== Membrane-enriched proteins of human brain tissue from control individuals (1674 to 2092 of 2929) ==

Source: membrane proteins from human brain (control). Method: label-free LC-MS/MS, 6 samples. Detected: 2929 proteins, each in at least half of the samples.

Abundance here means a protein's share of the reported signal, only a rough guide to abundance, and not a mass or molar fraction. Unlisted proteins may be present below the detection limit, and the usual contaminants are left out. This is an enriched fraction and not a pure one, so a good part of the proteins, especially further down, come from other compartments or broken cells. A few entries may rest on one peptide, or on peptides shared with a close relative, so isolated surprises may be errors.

  DCUN1D1 — 18 ppm, known location: nucleus and cytoplasm
  SND1 — 18 ppm, known location: cytoplasm and nucleus
  CNN3 — 18 ppm
  MLYCD — 18 ppm, known location: cytoplasm and mitochondrion
  CD38 — 18 ppm, known location: cell surface and membrane
  FKBP3 — 18 ppm, known location: nucleus
  EIF3E — 18 ppm, known location: cytoplasm and nucleus
  TTYH3 — 18 ppm, known location: cell membrane
  NDUFAF2 — 18 ppm, known location: mitochondrion
  GPR155 — 18 ppm, known location: lysosome
  GATM — 18 ppm, known location: mitochondrion and cytoplasm
  TARS1 — 18 ppm, known location: cytoplasm
  PEPD — 18 ppm
  RPL31 — 17 ppm, known location: cytoplasm
  LNPEP — 17 ppm, known location: cell membrane and secreted
  GYG1 — 17 ppm, known location: cytoplasm and nucleus
  RPLP2 — 17 ppm
  NDEL1 — 17 ppm, known location: cytoplasm and cytoskeleton
  PALM2AKAP2 — 17 ppm, known location: apical cell membrane
  NMT1 — 17 ppm, known location: cytoplasm and cytosol
  PSMD4 — 17 ppm
  DCLK2 — 17 ppm, known location: cytoplasm and cytoskeleton
  ADAM10 — 17 ppm, known location: cell membrane and Golgi
  ENPP4 — 17 ppm, known location: cell membrane
  HIP1R — 17 ppm, known location: cytoplasm and perinuclear region
  SULT4A1 — 17 ppm, known location: cytoplasm
  GRM5 — 17 ppm, known location: cell membrane
  AKR1C3 — 17 ppm, known location: cytoplasm
  IQSEC1 — 17 ppm, known location: cytoplasm and nucleus
  FDXR — 17 ppm, known location: mitochondrion
  FUS — 17 ppm, known location: nucleus
  NPLOC4 — 17 ppm, known location: cytoplasm and cytosol
  IAH1 — 17 ppm
  DDX1 — 17 ppm, known location: nucleus and cytoplasm
  CLEC16A — 17 ppm, known location: endosome membrane and lysosome
  CUL2 — 17 ppm, known location: nucleus
  AGFG1 — 17 ppm, known location: nucleus and cytoplasmic vesicle
  RAP1GAP — 17 ppm, known location: Golgi
  TOM1 — 17 ppm, known location: cytoplasm and endosome membrane
  EVL — 17 ppm, known location: cytoplasm and cytoskeleton
  CNN1 — 17 ppm
  SLC15A2 — 17 ppm, known location: apical cell membrane and cytoplasmic vesicle
  IGHG2 — 17 ppm, known location: secreted and cell membrane
  IGLC2 — 17 ppm, known location: secreted and cell membrane
  APOO — 17 ppm, known location: mitochondrion and secreted
  CMBL — 17 ppm, known location: cytoplasm and cytosol
  GFM1 — 17 ppm, known location: mitochondrion
  RBMX — 16 ppm, known location: nucleus
  ISOC1 — 16 ppm
  NAMPT — 16 ppm, known location: nucleus and cytoplasm
  ERH — 16 ppm, known location: nucleus
  CLCN3 — 16 ppm, known location: early endosome membrane and late endosome membrane
  SORL1 — 16 ppm, known location: Golgi and endosome membrane
  MCTS1 — 16 ppm, known location: cytoplasm
  TMEM109 — 16 ppm, known location: nucleus and endoplasmic reticulum
  MAP2K2 — 16 ppm, known location: cytoplasm and membrane
  DIRAS1 — 16 ppm, known location: cell membrane
  CNPY3 — 16 ppm, known location: endoplasmic reticulum
  NAPEPLD — 16 ppm, known location: Golgi and early endosome membrane
  PGP — 16 ppm
  PTPN23 — 16 ppm, known location: nucleus and cytoplasm
  SLC25A27 — 16 ppm, known location: mitochondrion
  EIF3J — 16 ppm, known location: cytoplasm
  EIF2S1 — 16 ppm, known location: cytoplasm and stress granule
  FOLH1 — 16 ppm, known location: cell membrane and cytoplasm
  CSDE1 — 16 ppm, known location: cytoplasm and stress granule
  STIM1 — 16 ppm, known location: cell membrane and endoplasmic reticulum
  GMPS — 16 ppm, known location: cytoplasm and cytosol
  WASL — 16 ppm, known location: cytoplasm and cytoskeleton
  RPL17 — 16 ppm, known location: cytoplasm
  TMEM33 — 16 ppm, known location: endoplasmic reticulum and melanosome
  GSTZ1 — 16 ppm, known location: cytoplasm
  SLC7A8 — 16 ppm, known location: cell membrane and basolateral cell membrane
  WDR48 — 16 ppm, known location: nucleus and cytoplasm
  PIP4K2C — 16 ppm, known location: endoplasmic reticulum and cytoplasm
  KPNA3 — 15 ppm, known location: cytoplasm and nucleus
  PSMC6 — 15 ppm, known location: cytoplasm and nucleus
  TMEM14C — 15 ppm, known location: mitochondrion
  RAB3B — 15 ppm, known location: cell membrane and Golgi
  RAB22A — 15 ppm, known location: endosome membrane and cell membrane
  GCA — 15 ppm, known location: cytoplasm and cytoplasmic granule membrane
  HIP1 — 15 ppm, known location: cytoplasm and nucleus
  SCFD1 — 15 ppm, known location: cytoplasm and endoplasmic reticulum
  SLC25A46 — 15 ppm, known location: mitochondrion
  CYB5A — 15 ppm, known location: endoplasmic reticulum and microsome membrane
  EIF4G1 — 15 ppm, known location: cytoplasm and nucleus
  VPS45 — 15 ppm, known location: Golgi and endosome membrane
  PTGR3 — 15 ppm, known location: peroxisome
  AK5 — 15 ppm, known location: cytoplasm
  AHCYL2 — 15 ppm, known location: cytoplasm and microsome
  MSMO1 — 15 ppm, known location: endoplasmic reticulum
  MRPL12 — 15 ppm, known location: mitochondrion
  CAPRIN1 — 15 ppm, known location: cytoplasm and cytoplasmic ribonucleoprotein granule
  ANKFY1 — 15 ppm, known location: cytoplasm and endosome membrane
  TTPAL — 15 ppm
  SLC22A23 — 15 ppm, known location: membrane
  SNX27 — 15 ppm, known location: early endosome membrane and cytoplasm
  DKK3 — 15 ppm, known location: secreted
  PODXL — 15 ppm, known location: apical cell membrane and cell projection
  CD82 — 15 ppm, known location: cell membrane and cytoplasmic vesicle
  AMER2 — 15 ppm, known location: cell membrane
  NAE1 — 15 ppm, known location: cell membrane
  ADCY5 — 15 ppm, known location: cell membrane and cell projection
  MPP2 — 15 ppm, known location: cytoplasm and cytoskeleton
  SEC23A — 15 ppm, known location: cytoplasmic vesicle and copii-coated vesicle membrane
  CORO1B — 15 ppm, known location: cytoplasm and cytoskeleton
  SLC41A3 — 15 ppm, known location: mitochondrion
  ACP2 — 15 ppm, known location: lysosome
  ARPP19 — 15 ppm, known location: cytoplasm
  ARF6 — 15 ppm, known location: cytoplasm and cytosol
  TMEM256 — 15 ppm, known location: membrane
  RAB3D — 15 ppm, known location: cell membrane
  C2CD5 — 15 ppm, known location: cytoplasmic vesicle membrane and cytoplasm
  SPTB — 15 ppm, known location: cytoplasm and cytoskeleton
  STXBP2 — 15 ppm, seen in 5 of 6
  ATP8A2 — 15 ppm, known location: membrane and Golgi
  GABRA5 — 15 ppm, known location: postsynaptic cell membrane and cell membrane
  NSDHL — 15 ppm, known location: endoplasmic reticulum and lipid droplet
  ILF3 — 14 ppm, known location: nucleus and nucleolus
  RPL24 — 14 ppm, known location: cytoplasm
  PTMA — 14 ppm, known location: nucleus
  GFRA2 — 14 ppm, known location: cell membrane
  HSD17B8 — 14 ppm, known location: mitochondrion
  MPST — 14 ppm, known location: cytoplasm and mitochondrion
  RPL6 — 14 ppm, known location: cytoplasm and cytosol
  DMAC2L — 14 ppm, known location: mitochondrion
  SNAP29 — 14 ppm, known location: cytoplasm and Golgi
  SLC16A2 — 14 ppm, known location: cell membrane and apical cell membrane
  BTN2A1 — 14 ppm, known location: membrane
  GOLGA7 — 14 ppm, known location: Golgi
  INF2 — 14 ppm, known location: cytoplasm and perinuclear region
  SORBS1 — 14 ppm, known location: cell junction and adherens junction
  MTX2 — 14 ppm, known location: mitochondrion
  MINK1 — 14 ppm, known location: cytoplasm and postsynaptic density
  ARHGEF7 — 14 ppm, known location: cell junction and focal adhesion
  SPR — 14 ppm, known location: cytoplasm
  SRGAP2 — 14 ppm, known location: cell membrane and cell projection
  PDCD5 — 14 ppm
  PSEN1 — 14 ppm, known location: endoplasmic reticulum and Golgi
  SMS — 14 ppm
  RPS12 — 14 ppm, known location: cytoplasm and nucleus
  MAP1S — 14 ppm, known location: nucleus and cytoplasm
  ADCYAP1R1 — 14 ppm, known location: cell membrane
  WASF3 — 14 ppm, known location: cytoplasm and cytoskeleton
  ANLN — 14 ppm, known location: nucleus and cytoplasm
  CCDC47 — 14 ppm, known location: endoplasmic reticulum and rough endoplasmic reticulum membrane
  ACSL3 — 14 ppm, known location: mitochondrion and peroxisome
  CTNND1 — 14 ppm, known location: cell junction and adherens junction
  CD44 — 13 ppm, known location: cell membrane and cell projection
  PRMT1 — 13 ppm, known location: nucleus and nucleoplasm
  PPOX — 13 ppm, known location: mitochondrion
  VPS51 — 13 ppm, known location: Golgi and recycling endosome
  GRIA3 — 13 ppm, known location: cell membrane and postsynaptic cell membrane
  ARMC1 — 13 ppm, known location: cytoplasm and mitochondrion
  NCKIPSD — 13 ppm, known location: nucleus
  GSTM5 — 13 ppm, known location: cytoplasm
  PLXNB2 — 13 ppm, known location: cell membrane
  MEAK7 — 13 ppm, known location: membrane and cytoplasm
  ERAP1 — 13 ppm, known location: endoplasmic reticulum
  ASPA — 13 ppm, known location: cytoplasm and nucleus
  AKAP5 — 13 ppm, known location: postsynaptic recycling endosome membrane and cell projection
  KCNC1 — 13 ppm, known location: cell membrane and cell projection
  DNAJB1 — 13 ppm, known location: cytoplasm and nucleus
  MATR3 — 13 ppm, known location: nucleus
  MCCC1 — 13 ppm, known location: mitochondrion
  SERPINI1 — 13 ppm, known location: secreted and cytoplasmic vesicle
  TNPO1 — 13 ppm, known location: cytoplasm and nucleus
  SSB — 13 ppm, known location: nucleus
  GSK3B — 13 ppm, known location: cytoplasm and nucleus
  NUMBL — 13 ppm, known location: cytoplasm
  NDUFAF3 — 13 ppm, known location: nucleus and mitochondrion
  NRBP1 — 13 ppm, known location: cytoplasm and cell cortex
  CMTM5 — 13 ppm, known location: membrane
  BLTP1 — 13 ppm, known location: cell membrane and endoplasmic reticulum
  TUBAL3 — 13 ppm, known location: cytoplasm and cytoskeleton
  TPM2 — 13 ppm, known location: cytoplasm and cytoskeleton
  CPNE4 — 13 ppm
  STAT1 — 13 ppm, known location: cytoplasm and nucleus
  CHMP1B — 13 ppm, known location: cytoplasm and cytosol
  UBL3 — 13 ppm, known location: cell membrane
  AP3S1 — 13 ppm, known location: Golgi and cytoplasmic vesicle membrane
  SPART — 13 ppm, known location: cytoplasm and midbody
  ADCY2 — 13 ppm, known location: membrane and cell membrane
  ACSS1 — 13 ppm, known location: mitochondrion
  TMED4 — 13 ppm, known location: endoplasmic reticulum
  PSMB7 — 13 ppm, seen in 5 of 6, known location: cytoplasm and nucleus
  NAP1L5 — 13 ppm, known location: nucleus
  ASAP1 — 13 ppm, known location: cytoplasm and membrane
  DDX39B — 12 ppm, known location: nucleus and cytoplasm
  SLC39A10 — 12 ppm, known location: cell membrane and apical cell membrane
  SLC14A1 — 12 ppm, known location: cell membrane and basolateral cell membrane
  RAB9A — 12 ppm, known location: cell membrane and endoplasmic reticulum
  VPS52 — 12 ppm, known location: Golgi and endosome membrane
  HTRA2 — 12 ppm, known location: mitochondrion and endoplasmic reticulum
  C1QL3 — 12 ppm, known location: secreted
  PPP1R12A — 12 ppm, known location: cytoplasm and cytoskeleton
  RPL13 — 12 ppm, known location: cytoplasm
  ADCY1 — 12 ppm, known location: membrane and cell membrane
  SRM — 12 ppm
  UQCC1 — 12 ppm, known location: mitochondrion and cytoplasmic vesicle
  PCDH7 — 12 ppm, known location: cell membrane
  SEC31A — 12 ppm, known location: cytoplasm and cytoplasmic vesicle
  CACNG8 — 12 ppm, known location: cell membrane and postsynaptic density membrane
  TRIM3 — 12 ppm, known location: cytoplasm and early endosome
  UBXN6 — 12 ppm, known location: cytoplasm and cytosol
  DCTN6 — 12 ppm, known location: cytoplasm and cytoskeleton
  GBA1 — 12 ppm, known location: lysosome
  MACROD1 — 12 ppm, known location: nucleus
  EGLN1 — 12 ppm, known location: cytoplasm and nucleus
  ASTN1 — 12 ppm, known location: cell membrane and perikaryon
  ATP2C1 — 12 ppm, known location: Golgi
  HEATR5B — 12 ppm, known location: cytoplasm and perinuclear region
  SYNGR2 — 12 ppm, known location: cytoplasmic vesicle membrane and cytoplasmic vesicle
  ITPKA — 12 ppm, known location: cytoplasm and cytoskeleton
  IARS1 — 12 ppm, known location: cytoplasm and cytosol
  WDR45B — 12 ppm, known location: preautophagosomal structure and lysosome
  TECPR1 — 12 ppm, known location: cytoplasmic vesicle and autophagosome membrane
  CAMKK2 — 12 ppm, known location: nucleus and cytoplasm
  FARP1 — 12 ppm, known location: cell membrane and synapse
  NLGN4Y — 12 ppm, known location: cell membrane and postsynaptic density membrane
  PPID — 12 ppm, known location: cytoplasm and nucleus
  SLC17A6 — 12 ppm, known location: cytoplasmic vesicle and secretory vesicle
  LMAN1 — 12 ppm, known location: endoplasmic reticulum and Golgi
  EIF3A — 12 ppm, known location: cytoplasm
  ZMPSTE24 — 12 ppm, known location: endoplasmic reticulum and nucleus
  PRRT1 — 12 ppm, known location: cell membrane and synapse
  ITGAM — 11 ppm, known location: cell membrane and membrane raft
  SRGAP3 — 11 ppm
  TMOD1 — 11 ppm, known location: cytoplasm and cytoskeleton
  CPNE7 — 11 ppm, known location: cytoplasm and nucleus
  ASS1 — 11 ppm, known location: cytoplasm and cytosol
  SYT2 — 11 ppm, known location: cytoplasmic vesicle and secretory vesicle
  DAG1 — 11 ppm, known location: secreted and extracellular space
  EIF4B — 11 ppm
  PCBD1 — 11 ppm, known location: cytoplasm and nucleus
  OPA3 — 11 ppm, known location: mitochondrion
  FLNB — 11 ppm, known location: cytoplasm and cell cortex
  PFDN5 — 11 ppm, known location: nucleus and cytoplasm
  BRSK1 — 11 ppm, known location: cytoplasm and nucleus
  FBXL16 — 11 ppm
  PRPF19 — 11 ppm, known location: nucleus and nucleoplasm
  OXSR1 — 11 ppm, known location: cytoplasm
  NUDT3 — 11 ppm, known location: cytoplasm and nucleus
  GBA2 — 11 ppm, known location: endoplasmic reticulum and Golgi
  TXNDC17 — 11 ppm, known location: cytoplasm
  ATP5PF — 11 ppm, known location: mitochondrion
  ANP32A — 11 ppm, known location: nucleus and cytoplasm
  PPM1F — 11 ppm
  STK32C — 11 ppm
  PLCL2 — 11 ppm, known location: cytoplasm
  ABHD16A — 11 ppm, known location: membrane
  CLPP — 11 ppm, known location: mitochondrion
  DGUOK — 11 ppm, known location: mitochondrion
  GUCY1B1 — 11 ppm, known location: cytoplasm
  CPM — 11 ppm, known location: cell membrane
  NEBL — 11 ppm, known location: cytoplasm
  TWF1 — 11 ppm, known location: cytoplasm and cytoskeleton
  NCOA7 — 11 ppm, known location: nucleus
  KLC2 — 11 ppm, known location: cytoplasm and cytoskeleton
  EMC1 — 11 ppm, known location: endoplasmic reticulum
  BLMH — 11 ppm, known location: cytoplasm and cytoplasmic granule
  VPS50 — 11 ppm, known location: recycling endosome and membrane
  SEMA4D — 11 ppm, known location: cell membrane
  SIRPB1 — 11 ppm, seen in 5 of 6, known location: membrane
  LMNB2 — 11 ppm, known location: nucleus
  GDE1 — 11 ppm, known location: cell membrane and cytoplasmic vesicle membrane
  GRM1 — 11 ppm, known location: cell membrane and postsynaptic cell membrane
  MARK2 — 11 ppm, known location: cell membrane and cytoplasm
  NARS1 — 11 ppm, known location: cytoplasm
  PSIP1 — 11 ppm, known location: nucleus
  ABCA2 — 11 ppm, known location: endosome membrane and lysosome
  ABHD17B — 11 ppm, known location: cell membrane and recycling endosome membrane
  SRP9 — 11 ppm, known location: cytoplasm
  FUBP1 — 11 ppm, known location: nucleus
  RPL15 — 11 ppm, known location: cytoplasm
  CD99L2 — 11 ppm, known location: cell membrane and cell junction
  PLSCR4 — 11 ppm, known location: cell membrane and nucleus
  VAC14 — 11 ppm, known location: endosome membrane and microsome membrane
  AASDHPPT — 11 ppm, known location: cytoplasm and cytosol
  PRUNE2 — 11 ppm, known location: cytoplasm
  PDP1 — 11 ppm, known location: mitochondrion
  SLC13A5 — 11 ppm, known location: cell membrane
  GPD1 — 11 ppm, known location: cytoplasm
  CSNK2B — 11 ppm, known location: nucleus
  SEC24C — 11 ppm, known location: cytoplasmic vesicle and copii-coated vesicle membrane
  NRN1 — 11 ppm, known location: cell membrane and synapse
  AQP1 — 11 ppm, known location: cell membrane
  NLN — 11 ppm, known location: mitochondrion and cytoplasm
  SNX12 — 11 ppm, known location: membrane
  SLC2A13 — 11 ppm, known location: cell membrane
  VKORC1L1 — 11 ppm, known location: endoplasmic reticulum
  DNAJA4 — 11 ppm, known location: membrane
  NRAS — 10 ppm, known location: cell membrane and Golgi
  TSG101 — 10 ppm, known location: cytoplasm and early endosome membrane
  EIF3L — 10 ppm, known location: cytoplasm
  TTR — 10 ppm, known location: secreted and cytoplasm
  FIBP — 10 ppm, known location: nucleus and endomembrane system
  SIRT3 — 10 ppm, known location: mitochondrion
  COQ5 — 10 ppm, known location: mitochondrion
  PSMC4 — 10 ppm, known location: cytoplasm and nucleus
  BTBD8 — 10 ppm, known location: cell projection and axon
  RPL5 — 10 ppm, known location: cytoplasm and nucleus
  HAPLN4 — 10 ppm, known location: secreted and extracellular space
  MRPS34 — 10 ppm, known location: mitochondrion
  NFU1 — 10 ppm, known location: mitochondrion and cytoplasm
  FAM131B — 10 ppm, seen in 5 of 6
  ANKH — 10 ppm, known location: cell membrane
  COASY — 10 ppm, known location: cytoplasm and mitochondrion
  GATD1 — 10 ppm, known location: secreted and early endosome
  TIAL1 — 10 ppm, known location: nucleus and cytoplasm
  UQCC2 — 10 ppm, known location: mitochondrion
  SLC22A17 — 10 ppm, known location: cell membrane and vacuole
  LARS1 — 10 ppm, known location: cytoplasm
  RAB3GAP2 — 10 ppm, known location: cytoplasm and endoplasmic reticulum
  ARHGAP35 — 10 ppm, known location: cytoplasm and cytoskeleton
  RRAS2 — 10 ppm, known location: cell membrane and Golgi
  CARHSP1 — 10 ppm, known location: cytoplasm and p-body
  RABGGTA — 10 ppm
  CARMIL2 — 10 ppm, known location: cytoplasm and cytoskeleton
  DCTN5 — 10 ppm, known location: cytoplasm and cytoskeleton
  SIRT5 — 10 ppm, known location: mitochondrion and cytoplasm
  TM9SF2 — 9.9 ppm, known location: endosome membrane and Golgi
  MRPL1 — 9.9 ppm, known location: mitochondrion
  CHM — 9.9 ppm, known location: cytoplasm and cytosol
  EIF2S3 — 9.9 ppm, known location: cytoplasm and cytosol
  LRRC59 — 9.9 ppm, known location: microsome membrane and endoplasmic reticulum
  MROH1 — 9.8 ppm, known location: lysosome
  FXN — 9.8 ppm, known location: mitochondrion and cytoplasm
  RPL18A — 9.8 ppm, known location: cytoplasm
  NEDD4L — 9.8 ppm, known location: cytoplasm and Golgi
  PSAP — 9.8 ppm, known location: lysosome and secreted
  FUNDC2 — 9.8 ppm, known location: mitochondrion and nucleus
  PFDN4 — 9.7 ppm, known location: nucleus and cytoplasm
  TMEM222 — 9.7 ppm, known location: membrane and cell projection
  BCAM — 9.7 ppm, known location: cell membrane
  PGAM5 — 9.7 ppm, known location: mitochondrion
  CA14 — 9.7 ppm, known location: membrane
  TK2 — 9.6 ppm, known location: mitochondrion
  SSR1 — 9.6 ppm, known location: endoplasmic reticulum
  XPNPEP1 — 9.6 ppm, known location: cytoplasm and cytosol
  PDCD10 — 9.6 ppm, known location: cytoplasm and Golgi
  GCLC — 9.6 ppm
  SERPINE2 — 9.6 ppm, known location: secreted and extracellular space
  RTRAF — 9.6 ppm, known location: nucleus and cytoplasm
  LAMTOR2 — 9.5 ppm, known location: late endosome membrane and lysosome
  RFTN2 — 9.5 ppm, known location: cell membrane
  RPL21 — 9.5 ppm, known location: cytoplasm and cytosol
  PNP — 9.5 ppm, known location: cytoplasm
  PDPK1 — 9.4 ppm, known location: cytoplasm and nucleus
  HNRNPDL — 9.4 ppm, known location: nucleus and cytoplasm
  SPCS3 — 9.4 ppm, known location: endoplasmic reticulum
  CHRM1 — 9.4 ppm, known location: cell membrane and postsynaptic cell membrane
  RAB9B — 9.4 ppm, known location: cell membrane and cytoplasmic vesicle
  GLG1 — 9.3 ppm, known location: Golgi and cytoplasm
  HDGF — 9.3 ppm, known location: nucleus and cytoplasm
  TMLHE — 9.3 ppm, known location: mitochondrion
  PSPC1 — 9.3 ppm, known location: nucleus and nucleolus
  LACTB — 9.3 ppm, known location: mitochondrion
  DDOST — 9.3 ppm, known location: endoplasmic reticulum
  PAK2 — 9.3 ppm, known location: cytoplasm and nucleus
  CALD1 — 9.3 ppm, known location: cytoplasm and cytoskeleton
  RPS21 — 9.3 ppm, known location: cytoplasm and cytosol
  GPRC5B — 9.3 ppm, known location: cell membrane and cytoplasmic vesicle membrane
  RAB24 — 9.3 ppm, known location: cytoplasm and cytosol
  PPP1R1B — 9.2 ppm, known location: cytoplasm
  RTN4RL2 — 9.2 ppm, known location: cell membrane and membrane raft
  ANKMY2 — 9.2 ppm, known location: cell projection and cilium
  CIRBP — 9.2 ppm, known location: nucleus and nucleoplasm
  APOL2 — 9.2 ppm, known location: cytoplasm
  VPS53 — 9.2 ppm, known location: Golgi and endosome membrane
  APRT — 9.1 ppm, known location: cytoplasm
  OSTF1 — 9.1 ppm, known location: cytoplasm
  EIF3I — 9.1 ppm, known location: cytoplasm
  FGA — 9.1 ppm, known location: secreted
  MAIP1 — 9.1 ppm, known location: mitochondrion
  PIP4P2 — 9.1 ppm, known location: late endosome membrane and lysosome
  ORM1 — 9.1 ppm, known location: secreted
  DTNA — 9 ppm, known location: cytoplasm and synapse
  NUDT5 — 9 ppm, known location: nucleus
  ECI2 — 9 ppm, known location: mitochondrion and peroxisome
  PFKFB2 — 9 ppm
  CLDND1 — 9 ppm, known location: cell junction and tight junction
  NOMO2 — 8.9 ppm, known location: endoplasmic reticulum
  KARS1 — 8.9 ppm, known location: cytoplasm and cytosol
  HOOK3 — 8.9 ppm, known location: cytoplasm and cytoskeleton
  PRKRA — 8.9 ppm, known location: cytoplasm and perinuclear region
  MVD — 8.9 ppm, known location: cytoplasm
  SDCBP — 8.9 ppm, known location: cell junction and focal adhesion
  ENAH — 8.9 ppm, known location: cytoplasm and cytoskeleton
  PPP2R5C — 8.9 ppm, known location: nucleus and chromosome
  REXO2 — 8.8 ppm, known location: mitochondrion and cytoplasm
  DOC2A — 8.8 ppm, known location: lysosome and cytoplasmic vesicle
  TKFC — 8.8 ppm
  MOSPD2 — 8.8 ppm, known location: endoplasmic reticulum
  OSBPL2 — 8.8 ppm, known location: cytoplasm and cytosol
  CHMP1A — 8.8 ppm, known location: cytoplasm and endosome membrane
  PRCP — 8.8 ppm, known location: lysosome
  CRABP1 — 8.8 ppm, known location: cytoplasm
  SHMT2 — 8.8 ppm, known location: mitochondrion and cytoplasm
  MAGI1 — 8.8 ppm, known location: cell junction and tight junction
  TPBG — 8.7 ppm, known location: cell membrane
  EIF3F — 8.7 ppm, known location: cytoplasm
  RMND1 — 8.7 ppm, known location: mitochondrion
  CSNK2A2 — 8.7 ppm, known location: nucleus and cytoplasm
  MRPL16 — 8.7 ppm, known location: mitochondrion
  APEX1 — 8.7 ppm, known location: nucleus and nucleolus
  IMPDH2 — 8.6 ppm, known location: cytoplasm and nucleus
  RPS11 — 8.6 ppm, known location: cytoplasm and nucleus
  SNRPA — 8.6 ppm, known location: nucleus
  UNC13A — 8.5 ppm, known location: cytoplasm and cell membrane
  RGS6 — 8.5 ppm, known location: cytoplasm and cytosol
  EXOC4 — 8.5 ppm, known location: midbody and midbody ring
  GSPT1 — 8.5 ppm
  PANK4 — 8.5 ppm, known location: cytoplasm
  C2CD2L — 8.4 ppm, known location: endoplasmic reticulum and cell membrane
  LMO7 — 8.4 ppm
  DAAM1 — 8.4 ppm, known location: cytoplasm and cytoskeleton
  NUDT16 — 8.4 ppm, known location: nucleus and nucleoplasm
  KCNJ10 — 8.3 ppm, known location: membrane and basolateral cell membrane